cni, Protein cornichon in Drosophila melanogaster [P49858]

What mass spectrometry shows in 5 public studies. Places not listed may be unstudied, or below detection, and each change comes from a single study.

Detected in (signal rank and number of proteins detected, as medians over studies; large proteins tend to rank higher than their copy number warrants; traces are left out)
S2R+ cells; rank 1300 of 4200 (1 study)

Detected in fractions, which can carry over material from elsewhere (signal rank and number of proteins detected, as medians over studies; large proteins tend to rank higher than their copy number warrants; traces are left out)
S2 cells, lipid droplets; rank 860 of 4100 (1 study)

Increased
heterozygous atg2 mutation vs mtDNA mutator alone, in whole third instar Drosophila melanogaster larvae: 1.9-fold (n=4)
heterozygous dilp1 mutation vs mtDNA mutator alone, in whole third instar Drosophila melanogaster larvae: 1.7-fold (n=4)

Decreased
P. entomophila infection (16 h) vs uninfected, in dissected guts of adult male Drosophila melanogaster: 2.1-fold (n=5)

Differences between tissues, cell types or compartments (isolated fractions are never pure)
jump muscle vs flight muscle, in Drosophila melanogaster: 3.7-fold higher (n=2)